**aco2, Aconitase-ribosomal protein bL21m fusion protein, Schizosaccharomyces pombe**

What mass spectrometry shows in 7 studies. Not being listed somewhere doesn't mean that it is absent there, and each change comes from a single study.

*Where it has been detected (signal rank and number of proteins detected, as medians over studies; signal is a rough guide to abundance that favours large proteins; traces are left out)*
- cultured cells  #270 of 1800 (4 studies, 85 to 350)

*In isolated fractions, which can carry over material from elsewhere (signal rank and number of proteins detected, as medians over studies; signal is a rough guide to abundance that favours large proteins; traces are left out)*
- cultured cells, culture medium  #160 of 2800 (1 study)

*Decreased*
- phosphate-free medium for 8 h vs before starvation [Schizosaccharomyces pombe whole-cell lysates]: 1.4-fold
- phosphate-free medium for 12 h vs before starvation [Schizosaccharomyces pombe whole-cell lysates]: 1.3-fold

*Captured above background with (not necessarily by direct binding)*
- Bin3-Protein A pull-down vs untagged control pull-down [Protein A pull-downs from Schizosaccharomyces pombe cells]: quantified only in Bin3 bait (n=2)